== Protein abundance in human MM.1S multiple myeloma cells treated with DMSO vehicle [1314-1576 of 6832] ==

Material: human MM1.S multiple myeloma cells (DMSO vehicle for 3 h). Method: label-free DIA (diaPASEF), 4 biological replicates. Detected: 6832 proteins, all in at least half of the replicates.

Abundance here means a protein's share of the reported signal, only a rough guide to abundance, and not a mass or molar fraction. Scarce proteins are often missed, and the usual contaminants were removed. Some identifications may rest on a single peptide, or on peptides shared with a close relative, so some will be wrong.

  Eukaryotic translation initiation factor 3 subunit H (EIF3H); 0.015%
  Platelet-activating factor acetylhydrolase IB subunit alpha2 (PAFAH1B2); 0.015%
  Small nuclear ribonucleoprotein Sm D1 (SNRPD1); 0.015%
  Small ribosomal subunit protein bS1m (MRPS28); 0.015%
  Phosphatidylinositol transfer protein beta isoform (PITPNB); 0.015%
  Prefoldin subunit 4 (PFDN4); 0.015%
  Large ribosomal subunit protein mL37 (MRPL37); 0.015%
  Protein PBDC1 (PBDC1); 0.015%
  Bifunctional coenzyme A synthase (COASY); 0.015%
  Probable rRNA-processing protein EBP2 (EBNA1BP2); 0.015%
  Unconventional myosin-VI (MYO6); 0.015%
  Ferritin light chain (FTL); 0.015%
  Aflatoxin B1 aldehyde reductase member 2 (AKR7A2); 0.015%
  Aldehyde dehydrogenase X, mitochondrial (ALDH1B1); 0.015%
  Abl interactor 1 (ABI1); 0.015%
  Nuclear pore complex protein Nup93 (NUP93); 0.014%
  Peptidyl-prolyl cis-trans isomerase FKBP3 (FKBP3); 0.014%
  Acyl-coenzyme A thioesterase 13 (ACOT13); 0.014%
  PDZ and LIM domain protein 3 (PDLIM3); 0.014%
  Caspase-8 (CASP8); 0.014%
  CD2-associated protein (CD2AP); 0.014%
  Glycerol-3-phosphate phosphatase (PGP); 0.014%
  Chromobox protein homolog 1 (CBX1); 0.014%
  Vesicle-fusing ATPase (NSF); 0.014%
  Histone deacetylase complex subunit SAP18 (SAP18); 0.014%
  ADP-ribosylation factor GTPase-activating protein 2 (ARFGAP2); 0.014%
  E3 UFM1-protein ligase 1 (UFL1); 0.014%
  Double-strand-break repair protein rad21 homolog (RAD21); 0.014%
  Growth hormone-inducible transmembrane protein (GHITM); 0.014%
  DNA mismatch repair protein Msh2 (MSH2); 0.014%
  Selenide, water dikinase 1 (SEPHS1); 0.014%
  Cytohesin-1 (CYTH1); 0.014%
  Leucine-rich repeat serine/threonine-protein kinase 1 (LRRK1); 0.014%
  NADH dehydrogenase [ubiquinone] 1 beta subcomplex subunit 11, mitochondrial (NDUFB11); 0.014%
  Small ribosomal subunit protein uS7m (MRPS7); 0.014%
  Protein PRRC2C (PRRC2C); 0.014%
  DnaJ homolog subfamily C member 7 (DNAJC7); 0.014%
  HEAT repeat-containing protein 1 (HEATR1); 0.014%
  Guanine nucleotide-binding protein-like 3 (GNL3); 0.014%
  Methionine aminopeptidase 1 (METAP1); 0.014%
  Pre-mRNA-processing factor 6 (PRPF6); 0.014%
  Protein DDI1 homolog 2 (DDI2); 0.014%
  Glucose-6-phosphate 1-dehydrogenase (G6PD); 0.014%
  Rho guanine nucleotide exchange factor 1 (ARHGEF1); 0.014%
  Exportin-1 (XPO1); 0.014%
  Perilipin-3 (PLIN3); 0.014%
  Signal recognition particle receptor subunit alpha (SRPRA); 0.014%
  Endoplasmic reticulum aminopeptidase 2 (ERAP2); 0.014%
  Double-strand break repair protein MRE11 (MRE11); 0.014%
  Arf-GAP with coiled-coil, ANK repeat and PH domain-containing protein 2 (ACAP2); 0.014%
  Interferon-stimulated gene 20 kDa protein (ISG20); 0.014%
  17S U2 SnRNP complex component HTATSF1 (HTATSF1); 0.014%
  Dihydropteridine reductase (QDPR); 0.014%
  Legumain (LGMN); 0.014%
  Hsp70-binding protein 1 (HSPBP1); 0.014%
  Ubiquitin-like modifier-activating enzyme 6 (UBA6); 0.014%
  Carnitine O-palmitoyltransferase 2, mitochondrial (CPT2); 0.014%
  G-patch domain and KOW motifs-containing protein (GPKOW); 0.014%
  Mitochondrial import inner membrane translocase subunit TIM50 (TIMM50); 0.014%
  Proteasome subunit beta type-5 (PSMB5); 0.014%
  Reticulocalbin-1 (RCN1); 0.014%
  Coiled-coil-helix-coiled-coil-helix domain-containing protein 2 (CHCHD2); 0.014%
  Isopentenyl-diphosphate Delta-isomerase 1 (IDI1); 0.014%
  Large ribosomal subunit protein uL24m (MRPL24); 0.014%
  Exosome complex component RRP4 (EXOSC2); 0.014%
  Ataxin-10 (ATXN10); 0.014%
  Serine/threonine-protein phosphatase PP1-gamma catalytic subunit (PPP1CC); 0.014%
  NADH dehydrogenase [ubiquinone] 1 alpha subcomplex subunit 10, mitochondrial (NDUFA10); 0.014%
  Transducin-like enhancer protein 3 (TLE3); 0.014%
  Disintegrin and metalloproteinase domain-containing protein 10 (ADAM10); 0.014%
  Rab GDP dissociation inhibitor alpha (GDI1); 0.014%
  Stromal membrane-associated protein 2 (SMAP2); 0.014%
  DNA ligase 1 (LIG1); 0.014%
  Protein LSM14 homolog A (LSM14A); 0.014%
  Fragile X messenger ribonucleoprotein 1 (FMR1); 0.014%
  NADH dehydrogenase [ubiquinone] iron-sulfur protein 5 (NDUFS5); 0.014%
  Protein HGH1 homolog (HGH1); 0.014%
  U2 snRNP-associated SURP motif-containing protein (U2SURP); 0.014%
  Small ribosomal subunit protein uS19 (RPS15); 0.014%
  Nuclear autoantigen Sp-100 (SP100); 0.014%
  Isocitrate dehydrogenase [NADP] cytoplasmic (IDH1); 0.014%
  Stromal interaction molecule 1 (STIM1); 0.014%
  Protein phosphatase 1G (PPM1G); 0.013%
  Glutaryl-CoA dehydrogenase, mitochondrial (GCDH); 0.013%
  Coatomer subunit gamma-2 (COPG2); 0.013%
  NADH dehydrogenase [ubiquinone] 1 beta subcomplex subunit 5, mitochondrial (NDUFB5); 0.013%
  Serine/arginine-rich splicing factor 5 (SRSF5); 0.013%
  Neuroplastin (NPTN); 0.013%
  Mitochondrial import inner membrane translocase subunit Tim8 B (TIMM8B); 0.013%
  Ragulator complex protein LAMTOR3 (LAMTOR3); 0.013%
  Catalase (CAT); 0.013%
  WD repeat-containing protein 18 (WDR18); 0.013%
  26S proteasome non-ATPase regulatory subunit 5 (PSMD5); 0.013%
  Phosphatidylinositide phosphatase SAC2 (INPP5F); 0.013%
  Epidermal growth factor receptor substrate 15-like 1 (EPS15L1); 0.013%
  Casein kinase II subunit beta (CSNK2B); 0.013%
  Protein diaphanous homolog 1 (DIAPH1); 0.013%
  NEDD8-activating enzyme E1 catalytic subunit (UBA3); 0.013%
  Regulation of nuclear pre-mRNA domain-containing protein 1B (RPRD1B); 0.013%
  Ester hydrolase C11orf54 (C11orf54); 0.013%
  Voltage-gated potassium channel subunit beta-1 (KCNAB1); 0.013%
  Small VCP/p97-interacting protein (SVIP); 0.013%
  Vacuolar protein sorting-associated protein 29 (VPS29); 0.013%
  Tricarboxylate transport protein, mitochondrial (SLC25A1); 0.013%
  Nucleolar and coiled-body phosphoprotein 1 (NOLC1); 0.013%
  Integrin-linked kinase-associated serine/threonine phosphatase 2C (ILKAP); 0.013%
  Isochorismatase domain-containing protein 2 (ISOC2); 0.013%
  Clathrin interactor 1 (CLINT1); 0.013%
  NADH dehydrogenase [ubiquinone] 1 beta subcomplex subunit 4 (NDUFB4); 0.013%
  AP-3 complex subunit beta-1 (AP3B1); 0.013%
  Proteasome inhibitor PI31 subunit (PSMF1); 0.013%
  DNA topoisomerase 2-beta (TOP2B); 0.013%
  E3 ubiquitin-protein ligase RNF126 (RNF126); 0.013%
  Actin-binding protein WASF2 (WASF2); 0.013%
  E3 ubiquitin-protein ligase CHIP (STUB1); 0.013%
  Protein canopy homolog 3 (CNPY3); 0.013%
  Dynein light chain 1, cytoplasmic (DYNLL1); 0.013%
  Large ribosomal subunit protein mL46 (MRPL46); 0.013%
  Protein FAM131C (FAM131C); 0.013%
  Hydroxysteroid dehydrogenase-like protein 2 (HSDL2); 0.013%
  Hydroxyacylglutathione hydrolase, mitochondrial (HAGH); 0.013%
  Osteoclast-stimulating factor 1 (OSTF1); 0.013%
  Acylphosphatase-1 (ACYP1); 0.013%
  Cytosolic Fe-S cluster assembly factor NUBP1 (NUBP1); 0.013%
  Kynurenine--oxoglutarate transaminase 3 (KYAT3); 0.013%
  rRNA 2'-O-methyltransferase fibrillarin (FBL); 0.013%
  Protein O-GlcNAcase (OGA); 0.013%
  V-type proton ATPase subunit E 1 (ATP6V1E1); 0.013%
  WD repeat-containing protein 43 (WDR43); 0.013%
  Mitochondrial fission 1 protein (FIS1); 0.013%
  Tubulin alpha chain-like 3 (TUBAL3); 0.013%
  Splicing factor 45 (RBM17); 0.013%
  Lymphokine-activated killer T-cell-originated protein kinase (PBK); 0.013%
  Cell division cycle 5-like protein (CDC5L); 0.013%
  5'-3' exoribonuclease 2 (XRN2); 0.013%
  E3 ubiquitin-protein ligase HECTD1 (HECTD1); 0.013%
  Large ribosomal subunit protein mL39 (MRPL39); 0.013%
  Cytochrome c oxidase assembly factor 6 homolog (COA6); 0.013%
  THUMP domain-containing protein 1 (THUMPD1); 0.013%
  Tissue alpha-L-fucosidase (FUCA1); 0.013%
  Cytochrome c oxidase subunit 5B, mitochondrial (COX5B); 0.013%
  Large ribosomal subunit protein uL18m (MRPL18); 0.013%
  Serine/arginine repetitive matrix protein 1 (SRRM1); 0.013%
  Growth factor receptor-bound protein 2 (GRB2); 0.013%
  Rho guanine nucleotide exchange factor 7 (ARHGEF7); 0.013%
  Cytochrome c oxidase subunit 6B1 (COX6B1); 0.013%
  Pre-mRNA-processing-splicing factor 8 (PRPF8); 0.013%
  CD2 antigen cytoplasmic tail-binding protein 2 (CD2BP2); 0.013%
  RNA-binding protein with serine-rich domain 1 (RNPS1); 0.013%
  Thioredoxin-related transmembrane protein 1 (TMX1); 0.013%
  CWF19-like protein 1 (CWF19L1); 0.013%
  Chitinase domain-containing protein 1 (CHID1); 0.013%
  Zinc finger CCCH domain-containing protein 15 (ZC3H15); 0.013%
  Nuclear pore complex protein Nup214 (NUP214); 0.013%
  Cleavage stimulation factor subunit 2 (CSTF2); 0.013%
  Monocarboxylate transporter 4 (SLC16A3); 0.013%
  Large proline-rich protein BAG6 (BAG6); 0.013%
  Cytochrome c oxidase subunit NDUFA4 (NDUFA4); 0.013%
  Protein disulfide-isomerase TMX3 (TMX3); 0.013%
  Protein OS-9 (OS9); 0.013%
  Growth arrest-specific protein 2 (GAS2); 0.013%
  Protein 4.1 (EPB41); 0.013%
  Actin-related protein 2/3 complex subunit 1A (ARPC1A); 0.013%
  Zinc finger protein 638 (ZNF638); 0.013%
  SWI/SNF-related matrix-associated actin-dependent regulator of chromatin subfamily E member 1 (SMARCE1); 0.013%
  Mannose-P-dolichol utilization defect 1 protein (MPDU1); 0.013%
  Small ubiquitin-related modifier 1 (SUMO1); 0.013%
  Nucleolar protein 56 (NOP56); 0.013%
  Trafficking protein particle complex subunit 4 (TRAPPC4); 0.012%
  Dipeptidyl peptidase 2 (DPP7); 0.012%
  Large ribosomal subunit protein mL64 (GADD45GIP1); 0.012%
  NADH-cytochrome b5 reductase 3 (CYB5R3); 0.012%
  Protein transport protein Sec61 subunit beta (SEC61B); 0.012%
  Bifunctional arginine demethylase and lysyl-hydroxylase JMJD6 (JMJD6); 0.012%
  WW domain-binding protein 11 (WBP11); 0.012%
  Translation initiation factor eIF2B subunit epsilon (EIF2B5); 0.012%
  Rho-related GTP-binding protein RhoC (RHOC); 0.012%
  Splicing factor 3B subunit 4 (SF3B4); 0.012%
  Oligoribonuclease, mitochondrial (REXO2); 0.012%
  Sarcoplasmic/endoplasmic reticulum calcium ATPase 3 (ATP2A3); 0.012%
  Hydroxylysine kinase (HYKK); 0.012%
  Protein disulfide-isomerase A5 (PDIA5); 0.012%
  Sideroflexin-2 (SFXN2); 0.012%
  Ras-related protein Ral-B (RALB); 0.012%
  Translation machinery-associated protein 7 (TMA7); 0.012%
  Proteasome subunit beta type-7 (PSMB7); 0.012%
  Torsin-3A (TOR3A); 0.012%
  Twinfilin-2 (TWF2); 0.012%
  Kinesin-like protein KIF2A (KIF2A); 0.012%
  PHD finger-like domain-containing protein 5A (PHF5A); 0.012%
  BRO1 domain-containing protein BROX (BROX); 0.012%
  Mothers against decapentaplegic homolog 3 (SMAD3); 0.012%
  Cysteine--tRNA ligase, cytoplasmic (CARS1); 0.012%
  3'(2'),5'-bisphosphate nucleotidase 1 (BPNT1); 0.012%
  Ras-related protein Rap-2a (RAP2A); 0.012%
  Anamorsin (CIAPIN1); 0.012%
  EH domain-containing protein 3 (EHD3); 0.012%
  Prolyl endopeptidase (PREP); 0.012%
  Serine hydroxymethyltransferase, cytosolic (SHMT1); 0.012%
  SNW domain-containing protein 1 (SNW1); 0.012%
  Peptidyl-prolyl cis-trans isomerase NIMA-interacting 4 (PIN4); 0.012%
  Pre-mRNA-splicing factor ISY1 homolog (ISY1); 0.012%
  COP9 signalosome complex subunit 6 (COPS6); 0.012%
  Nardilysin (NRDC); 0.012%
  Arf-GAP with Rho-GAP domain, ANK repeat and PH domain-containing protein 1 (ARAP1); 0.012%
  Copine-8 (CPNE8); 0.012%
  DEP domain-containing mTOR-interacting protein (DEPTOR); 0.012%
  Coiled-coil domain-containing protein 86 (CCDC86); 0.012%
  Glycine dehydrogenase (decarboxylating), mitochondrial (GLDC); 0.012%
  Serine/threonine-protein kinase OSR1 (OXSR1); 0.012%
  Nuclear cap-binding protein subunit 2 (NCBP2); 0.012%
  Ribonucleoside-diphosphate reductase large subunit (RRM1); 0.012%
  Proteasome subunit beta type-8 (PSMB8); 0.012%
  Dual specificity protein phosphatase 23 (DUSP23); 0.012%
  Caspase-7 (CASP7); 0.012%
  3-hydroxyisobutyryl-CoA hydrolase, mitochondrial (HIBCH); 0.012%
  Protein transport protein Sec23B (SEC23B); 0.012%
  AP-1 complex subunit gamma-1 (AP1G1); 0.012%
  GATOR2 complex protein WDR59 (WDR59); 0.012%
  eIF5-mimic protein 2 (BZW1); 0.012%
  Small ribosomal subunit protein mS29 (DAP3); 0.012%
  Complex III assembly factor LYRM7 (LYRM7); 0.012%
  Filamin-B (FLNB); 0.012%
  Dual specificity mitogen-activated protein kinase kinase 1 (MAP2K1); 0.012%
  Peptidyl-prolyl cis-trans isomerase FKBP5 (FKBP5); 0.012%
  Coiled-coil domain-containing protein 124 (CCDC124); 0.012%
  Proline-, glutamic acid- and leucine-rich protein 1 (PELP1); 0.012%
  DNA-directed RNA polymerase II subunit RPB2 (POLR2B); 0.012%
  Isocitrate dehydrogenase [NAD] subunit beta, mitochondrial (IDH3B); 0.012%
  Thioredoxin-related transmembrane protein 2 (TMX2); 0.012%
  Transcription elongation factor SPT5 (SUPT5H); 0.012%
  NADH-cytochrome b5 reductase 1 (CYB5R1); 0.012%
  Persulfide dioxygenase ETHE1, mitochondrial (ETHE1); 0.012%
  Deoxyribonuclease-2-alpha (DNASE2); 0.012%
  Protein phosphatase 3 catalytic subunit alpha (PPP3CA); 0.012%
  Methylthioribulose-1-phosphate dehydratase (APIP); 0.012%
  WD repeat-containing protein 82 (WDR82); 0.012%
  EH domain-binding protein 1-like protein 1 (EHBP1L1); 0.012%
  2-oxoglutarate dehydrogenase complex component E1 (OGDH); 0.012%
  Zinc phosphodiesterase ELAC protein 2 (ELAC2); 0.012%
  Forkhead box protein O3 (FOXO3); 0.012%
  Gasdermin-D (GSDMD); 0.012%
  Cathepsin S (CTSS); 0.012%
  Myb-binding protein 1A (MYBBP1A); 0.012%
  Large ribosomal subunit protein uL29m (MRPL47); 0.012%
  ADP-ribosylation factor-like protein 1 (ARL1); 0.012%
  Replication factor C subunit 5 (RFC5); 0.012%
  Large ribosomal subunit protein mL50 (MRPL50); 0.012%
  Ras GTPase-activating-like protein IQGAP2 (IQGAP2); 0.012%
  Kinesin-1 heavy chain (KIF5B); 0.012%
  Calcium-binding protein 39 (CAB39); 0.012%
  Phosphatidylinositol-3-phosphatase SAC1 (SACM1L); 0.012%
  Nuclear cap-binding protein subunit 1 (NCBP1); 0.012%
  SRSF protein kinase 2 (SRPK2); 0.012%
  Mannosyl-oligosaccharide glucosidase (MOGS); 0.012%
  WD40 repeat-containing protein SMU1 (SMU1); 0.012%
  RAS protein activator like-3 (RASAL3); 0.012%
  Bystin (BYSL); 0.012%
  DNA dC->dU-editing enzyme APOBEC-3B (APOBEC3B); 0.012%
  Flotillin-1 (FLOT1); 0.012%
  Metaxin-1 (MTX1); 0.012%
  Ribosome biogenesis regulatory protein homolog (RRS1); 0.012%
  DNA repair protein XRCC1 (XRCC1); 0.012%